**PE 23:0_18:1**

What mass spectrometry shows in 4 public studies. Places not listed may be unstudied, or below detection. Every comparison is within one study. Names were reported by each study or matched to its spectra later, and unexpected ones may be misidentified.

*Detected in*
  basal ganglia (Mus musculus)  2 studies
  cerebellum (Mus musculus)  2 studies
  medulla (Mus musculus)  2 studies
  midbrain (Mus musculus)  2 studies
  pons (Mus musculus)  2 studies
  thalamus (Mus musculus)  2 studies
  A549 cells (Homo sapiens)  1 study
  A549 cells (Homo sapiens with Rickettsia parkeri)  1 study
  brain (Mus musculus)  1 study
  cerebral cortex (Mus musculus)  1 study
  hippocampus (Mus musculus)  1 study
  hypothalamus (Mus musculus)  1 study
  olfactory bulb (Mus musculus)  1 study

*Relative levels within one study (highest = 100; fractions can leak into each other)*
  Mus musculus: medulla 100, pons 95, cerebellum 75, thalamus 66, down to hippocampus 9

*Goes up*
  16 weeks vs 3 weeks old [cerebellum of male and female C57BL/6NCrl mice]: 5.7x (n=16)
  16 weeks vs 3 weeks old [cerebral cortex of male and female C57BL/6NCrl mice]: 6.8x (n=16)

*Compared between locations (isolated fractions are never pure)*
  cerebellum vs cerebral cortex [brain regions of 92-week-old wild-type C57BL/6N mice]: 5.1x higher (n=16)